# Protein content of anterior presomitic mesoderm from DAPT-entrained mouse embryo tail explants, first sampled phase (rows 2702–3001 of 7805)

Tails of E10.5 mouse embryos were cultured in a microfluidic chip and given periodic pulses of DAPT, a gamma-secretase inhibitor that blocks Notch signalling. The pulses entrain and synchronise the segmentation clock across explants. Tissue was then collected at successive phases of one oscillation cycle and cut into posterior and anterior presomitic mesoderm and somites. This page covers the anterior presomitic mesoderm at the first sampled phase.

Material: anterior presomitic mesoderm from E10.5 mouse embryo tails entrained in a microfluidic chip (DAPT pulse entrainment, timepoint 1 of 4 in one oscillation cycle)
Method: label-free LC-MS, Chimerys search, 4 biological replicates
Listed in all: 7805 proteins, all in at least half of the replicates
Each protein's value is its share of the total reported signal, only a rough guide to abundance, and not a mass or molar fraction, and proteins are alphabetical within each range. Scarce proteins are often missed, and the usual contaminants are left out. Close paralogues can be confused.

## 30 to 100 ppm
Aak1 (AP2-associated protein kinase 1); Abcd3 (ATP-binding cassette sub-family D member 3); Afp (Alpha-fetoprotein); Anapc2 (MKIAA1406 protein); Apip (Methylthioribulose-1-phosphate dehydratase); Arhgef40 (Rho guanine nucleotide exchange factor 40); Asah1 (Putative uncharacterized protein); Atad2b (ATPase family, AAA domain-containing 2B); Atm (Serine-protein kinase ATM); Atp5mj (ATP synthase F(0) complex subunit j, mitochondrial); Atp6v1g1 (V-type proton ATPase subunit G 1); Bag2 (BAG family molecular chaperone regulator 2); Baiap2l1 (BAR/IMD domain-containing adapter protein 2-like 1); Bdh1 (D-beta-hydroxybutyrate dehydrogenase, mitochondrial); Blvra (Biliverdin reductase A); Brd1 (Bromodomain-containing protein 1); Brk1 (Protein BRICK1).
Ccdc9 (Coiled-coil domain-containing protein 9); Cenpv (Centromere protein V); Chst14 (Carbohydrate sulfotransferase 14); Cks1b (Cyclin-dependent kinases regulatory subunit 1); Cnot10 (CCR4-NOT transcription complex subunit 10); Cnpy3 (Protein canopy homolog 3); Coasy (Bifunctional coenzyme A synthase); Cog1 (Conserved oligomeric Golgi complex subunit 1); Coro1a (Coronin); Cryz (Quinone oxidoreductase); Csnk1e (Casein kinase I isoform epsilon); Cyrib (CYFIP-related Rac1 interactor B); Dcp1a (mRNA-decapping enzyme 1A); Dhx35 (DEAH (Asp-Glu-Ala-His) box polypeptide 35); Dimt1 (Dimethyladenosine transferase); Dpp9 (Dipeptidyl peptidase 9); Dpy30 (Protein dpy-30 homolog).
Dpysl4 (Dihydropyrimidinase-related protein 4); Etl4 (Enhancer trap locus 4); Fbxw11 (MKIAA0696 protein); Focad (Focadhesin); Fryl (FRY-like transcription coactivator); Fzd2 (Frizzled-2); Gipc1 (PDZ domain-containing protein GIPC1); Gng2 (Guanine nucleotide-binding protein G(I)/G(S)/G(O) subunit gamma-2); Grk2 (Protein-serine/threonine kinase); Hemk2 (Methyltransferase HEMK2); Herc2 (E3 ubiquitin-protein ligase HERC2); Herc4 (Probable E3 ubiquitin-protein ligase HERC4); Imp3 (U3 small nucleolar ribonucleoprotein protein IMP3); Impdh1 (Inosine-5'-monophosphate dehydrogenase); Iqcb1 (IQ calmodulin-binding motif-containing protein 1); Kifbp (KIF-binding protein); Kin (DNA/RNA-binding protein KIN17).
Kmt2a (Histone-lysine N-methyltransferase 2A); Ldb1 (LIM domain-binding protein 1); Lgals1 (Galectin-1); Lrrfip1 (Leucine-rich repeat flightless-interacting protein 1); LRWD1 (Leucine-rich repeat and WD repeat-containing protein 1); Lss (Lanosterol synthase); Magt1 (Magnesium transporter protein 1); Mau2 (MAU2 chromatid cohesion factor homolog); Maz (Myc-associated zinc finger protein); Mcts1 (Malignant T-cell-amplified sequence 1); Mdp1 (Magnesium-dependent phosphatase 1); Mecr (Enoyl-[acyl-carrier-protein] reductase, mitochondrial); Med1 (Mediator of RNA polymerase II transcription subunit 1); Med17 (Mediator of RNA polymerase II transcription subunit 17); Med6 (Mediator of RNA polymerase II transcription subunit 6); Mga (MAX gene-associated protein); Mms19 (MMS19 nucleotide excision repair protein homolog).
Morc3 (MORC family CW-type zinc finger protein 3); Mprip (Myosin phosphatase Rho-interacting protein); Mrpl22 (Large ribosomal subunit protein uL22m); Mrps30 (Large ribosomal subunit protein mL65); Mrps35 (28S ribosomal protein S35, mitochondrial); Mycbp (c-Myc-binding protein); Naa40 (N-alpha-acetyltransferase 40); Nadk2 (NAD kinase 2, mitochondrial); Naxe (NAD(P)H-hydrate epimerase); Nck2 (Cytoplasmic protein NCK2); Ndufb3 (NADH dehydrogenase [ubiquinone] 1 beta subcomplex subunit 3); Ndufb7 (NADH dehydrogenase [ubiquinone] 1 beta subcomplex subunit 7); Ndufs7 (NADH dehydrogenase [ubiquinone] iron-sulfur protein 7, mitochondrial); Ndufv2 (NADH dehydrogenase [ubiquinone] flavoprotein 2, mitochondrial); Ndufv3 (NADH dehydrogenase [ubiquinone] flavoprotein 3, mitochondrial); Neo1 (Neogenin); Niban2 (Protein Niban 2).
Nop53 (Ribosome biogenesis protein NOP53); Nrbp1 (Putative uncharacterized protein); Nudcd3 (NudC domain containing 3, isoform CRA_a); Os9 (Protein OS-9); Pacs1 (Phosphofurin acidic cluster sorting protein 1); Pcmtd1 (Protein-L-isoaspartate (D-aspartate) O-methyltransferase domain containing 1); Pcyox1l (Prenylcysteine oxidase 1-like); Pde12 (2',5'-phosphodiesterase 12); Phc2 (Polyhomeotic-like protein 2); Phf3 (PHD finger protein 3); Pik3c2a (Phosphatidylinositol 4-phosphate 3-kinase C2 domain-containing subunit alpha); Plpbp (Proline synthase co-transcribed bacterial homolog protein); Pml (Protein PML); Polr2i (DNA-directed RNA polymerase II subunit RPB9); Ppie (Peptidyl-prolyl cis-trans isomerase E); Ppil2 (RING-type E3 ubiquitin-protein ligase PPIL2); Ppm1a (Protein phosphatase 1A).
Ppp1r18 (Phostensin); Prcc (Papillary renal cell carcinoma (Translocation-associated)); Prdx5 (Peroxiredoxin-5, mitochondrial); Prkrip1 (PRKR-interacting protein 1); Prmt3 (Protein arginine N-methyltransferase 3); Prmt7 (Protein arginine N-methyltransferase 7); Ptpn12 (Tyrosine-protein phosphatase non-receptor type 12); Ptprk (Ptprk protein); Q9D937 (Uncharacterized protein C11orf98 homolog); Rai1 (Retinoic acid-induced protein 1); Rcbtb2 (RCC1 and BTB domain-containing protein 2); Rfx1 (MHC class II regulatory factor RFX1); Ripk2 (Receptor-interacting serine/threonine-protein kinase 2); Rsrc2 (Arginine/serine-rich coiled-coil protein 2); Rtn3 (Reticulon-3); Scyl1 (N-terminal kinase-like protein); Sdc1 (Syndecan).
Sde2 (Splicing regulator SDE2); Serf2 (Small EDRK-rich factor 2); Slc25a22 (Mitochondrial glutamate carrier 1); Slc25a24 (Mitochondrial adenyl nucleotide antiporter SLC25A24); Smad4 (Mothers against decapentaplegic homolog 4); Smg6 (Telomerase-binding protein EST1A); Spc24 (Kinetochore protein Spc24); Srcap (Snf2-related CREBBP activator protein); Stn1 (CST complex subunit STN1); Supt4h1a (Transcription elongation factor SPT4-A); Surf4 (Surfeit locus protein 4); Tamm41 (Phosphatidate cytidylyltransferase, mitochondrial); Taok1 (non-specific serine/threonine protein kinase); Tarbp2 (RISC-loading complex subunit TARBP2); Tcaf1 (TRPM8 channel-associated factor 1); Tdp1 (Tyrosyl-DNA phosphodiesterase 1); Tex30 (Testis-expressed protein 30).
Thada (tRNA (32-2'-O)-methyltransferase regulator THADA); Tmed1 (Transmembrane emp24 domain-containing protein 1); Tmed4 (Transmembrane emp24 domain-containing protein 4); Tmx2 (Thioredoxin-related transmembrane protein 2); Tspan6 (Tetraspanin-6); Ttf2 (Transcription termination factor 2); Ublcp1 (Ubiquitin-like domain-containing CTD phosphatase 1); Uhrf2 (E3 ubiquitin-protein ligase UHRF2); Usp48 (Ubiquitin carboxyl-terminal hydrolase 48); Vps36 (Vacuolar protein-sorting-associated protein 36); Ythdf2 (YTH domain-containing family protein 2); Zfp871 (MKIAA3006 protein); Zmiz1 (Zinc finger MIZ domain-containing protein 1); Znf219 (Zinc finger protein 219); Znf330 (Zinc finger protein 330); Znf629 (Zinc finger protein 629); Znf771 (Zinc finger protein 771).
Zpr1 (Zinc finger protein ZPR1).

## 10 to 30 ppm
Aatf (Protein AATF); Abcb7 (Iron-sulfur clusters transporter ABCB7, mitochondrial); Abraxas2 (BRISC complex subunit Abro1); Acat2 (Acetyl-CoA acetyltransferase, cytosolic); Acox1 (Peroxisomal acyl-coenzyme A oxidase 1); Acyp1 (Acylphosphatase); Afg2a (ATPase family gene 2 protein homolog A); Ahcyl1 (S-adenosylhomocysteine hydrolase-like protein 1); Aldh6a1 (Methylmalonate-semialdehyde/malonate-semialdehyde dehydrogenase [acylating], mitochondrial); Alkbh5 (RNA demethylase ALKBH5); Alpl (Alkaline phosphatase); Amt (Aminomethyltransferase).
Apaf1 (Apoptotic protease-activating factor 1); Arfgap1 (ADP-ribosylation factor GTPase-activating protein 1); Arl1 (ADP-ribosylation factor-like protein 1); Armc8 (Armadillo repeat containing 8, isoform CRA_b); Asf1b (Histone chaperone ASF1B); Atp6v0a1 (V-type proton ATPase 116 kDa subunit a 1); Bckdhb (2-oxoisovalerate dehydrogenase subunit beta, mitochondrial); Brd7 (Bromodomain-containing protein 7); Cbl (E3 ubiquitin-protein ligase CBL); Ccnh (Cyclin-H); Cdca8 (Borealin); Cdk13 (Cyclin-dependent kinase 13).
Chmp1b (Charged multivesicular body protein 1b); Cks2 (Cyclin-dependent kinases regulatory subunit 2); Cmss1 (Protein CMSS1); Cnot2 (Putative uncharacterized protein); Col4a1 (Collagen alpha-1(IV) chain); Crot (Peroxisomal carnitine O-octanoyltransferase); Dars2 (Aspartate--tRNA ligase, mitochondrial); Dck (Deoxycytidine kinase); Dctpp1 (dCTP pyrophosphatase 1); Ddx10 (Probable ATP-dependent RNA helicase DDX10); Ddx51 (ATP-dependent RNA helicase DDX51); Dock11 (Dedicator of cytokinesis protein 11).
Dyrk1a (Dual-specificity tyrosine-phosphorylation-regulated kinase 1A); Eci2 (Enoyl-CoA delta isomerase 2); Espl1 (Separin); Exog (Nuclease EXOG, mitochondrial); Exosc3 (Uncharacterized protein); Fbxo22 (F-box only protein 22); Fgf8 (Fibroblast growth factor 8); Flot1 (Flotillin-1); Fnta (Putative uncharacterized protein); Fntb (Protein farnesyltransferase subunit beta); Galnt1 (Polypeptide N-acetylgalactosaminyltransferase 1); Golga3 (Golgin subfamily A member 3).
Golga5 (Golgin subfamily A member 5); Golim4 (Golgi integral membrane protein 4); Haus6 (HAUS augmin-like complex, subunit 6); Heatr3 (HEAT repeat-containing protein 3); Hmgn1 (Non-histone chromosomal protein HMG-14); Hpcal1 (Hippocalcin-like protein 1); Hsd17b11 (Estradiol 17-beta-dehydrogenase 11); Ice1 (Little elongation complex subunit 1); Ice2 (Little elongation complex subunit 2); Ints10 (Integrator complex subunit 10); Ints5 (Integrator complex subunit 5); Itga1 (Integrin alpha-1).
Jpt1 (Jupiter microtubule associated homolog 1); Kdm3a (Lysine-specific demethylase 3A); Kif1b (Kinesin-like protein KIF1B); Kntc1 (Kinetochore-associated protein 1); LOC72520 (LOC72520 protein); Lsm12 (Protein LSM12); Maea (E3 ubiquitin-protein transferase MAEA); Map2k7 (Dual specificity mitogen-activated protein kinase kinase 7); Mfn1 (Mitofusin-1); Mob4 (Putative uncharacterized protein); Mrpl28 (Large ribosomal subunit protein bL28m); Mrps28 (Small ribosomal subunit protein bS1m).
Mrps34 (Small ribosomal subunit protein mS34); Mrtfb (Megakaryoblastic leukemia 2 isoform 3); Mtarc2 (Mitochondrial amidoxime reducing component 2); Myo9b (Unconventional myosin-IXb); Nck1 (SH2/SH3 adapter protein Nck1); Ndufa12 (NADH dehydrogenase [ubiquinone] 1 alpha subcomplex subunit 12); Ndufa2 (NADH dehydrogenase [ubiquinone] 1 alpha subcomplex subunit 2); Ndufaf2 (NADH dehydrogenase [ubiquinone] 1 alpha subcomplex assembly factor 2); Ndufs4 (NADH dehydrogenase [ubiquinone] iron-sulfur protein 4, mitochondrial); Neu1 (Neuraminidase 1, isoform CRA_a); Nfxl1 (Nuclear transcription factor, X-box-binding-like 1); Nop9 (Putative uncharacterized protein).
Nsmce2 (E3 SUMO-protein ligase NSE2); Ntmt1 (N-terminal Xaa-Pro-Lys N-methyltransferase 1); Nudt9 (ADP-ribose pyrophosphatase, mitochondrial); Numb (Protein numb homolog); Orc1 (Origin recognition complex subunit 1); Osbpl11 (Oxysterol-binding protein); Parn (Poly(A)-specific ribonuclease PARN); Pcyt1a (Choline-phosphate cytidylyltransferase A); Pex14 (Peroxisomal membrane protein PEX14); Phldb1 (Pleckstrin homology-like domain family B member 1); Pias4 (Putative uncharacterized protein); Pik3r4 (Phosphatidylinositol 3 kinase, regulatory subunit, polypeptide 4, p150).
Polr1e (DNA-directed RNA polymerase I subunit RPA49); Polr2d (DNA-directed RNA polymerase II subunit RPB4); Polr3b (DNA-directed RNA polymerase III subunit RPC2); Pou2f1 (POU domain protein); Ppcs (Phosphopantothenate--cysteine ligase); Ppt1 (Palmitoyl-protein thioesterase); Prc1 (Protein regulator of cytokinesis 1); Psmd10 (26S proteasome non-ATPase regulatory subunit 10); Pus1 (Pseudouridylate synthase 1 homolog); Pycr1 (Pyrroline-5-carboxylate reductase 1, mitochondrial); Qtrt1 (Queuine tRNA-ribosyltransferase catalytic subunit 1); Rab34 (Ras-related protein Rab-34).
Rabep1 (Rab GTPase-binding effector protein 1); Rabl6 (Rab-like protein 6); Racgap1 (Rac GTPase-activating protein 1); Rbm7 (MCG9666, isoform CRA_d); Rftn1 (Raftlin); Ric8a (Chaperone Ric-8A); Rilpl1 (RILP-like protein 1); Rpp30 (Ribonuclease P protein subunit p30); Rprd1a (Regulation of nuclear pre-mRNA domain-containing protein 1A); Sall2 (Putative uncharacterized protein); Sap30 (Histone deacetylase complex subunit SAP30); Sars2 (Serine--tRNA ligase, mitochondrial).
Sfswap (Splicing factor, suppressor of white-apricot homolog); Smap1 (Stromal membrane-associated protein 1); Spc25 (Kinetochore protein Spc25); Spen (Msx2-interacting protein); Stxbp1 (Syntaxin-binding protein 1); Suv39h1 (Histone-lysine N-methyltransferase); Swi5 (DNA repair protein SWI5 homolog); Tatdn1 (Deoxyribonuclease TATDN1); Tle4 (Putative uncharacterized protein); Tmx3 (Protein disulfide-isomerase TMX3); Trip10 (Cdc42-interacting protein 4); Trmt11 (tRNA (guanine(10)-N2)-methyltransferase homolog).
Tsg101 (Tumor susceptibility gene 101 protein); Tut1 (Speckle targeted PIP5K1A-regulated poly(A) polymerase); Ube2c (Ubiquitin-conjugating enzyme E2 C); Ube2r2 (Ubiquitin-conjugating enzyme E2 R2); Ubr2 (E3 ubiquitin-protein ligase UBR2); Ubr7 (Putative E3 ubiquitin-protein ligase UBR7); Ufd1 (Ubiquitin recognition factor in ER-associated degradation protein 1); Vezf1 (Vascular endothelial zinc finger 1); Vps11 (Vacuolar protein sorting-associated protein 11 homolog); Wac (WW domain-containing adapter protein with coiled-coil); Wdr70 (WD repeat-containing protein 70); Yes1 (Tyrosine-protein kinase Yes).
Zfp428 (Zinc finger protein 428); Zmpste24 (CAAX prenyl protease 1 homolog).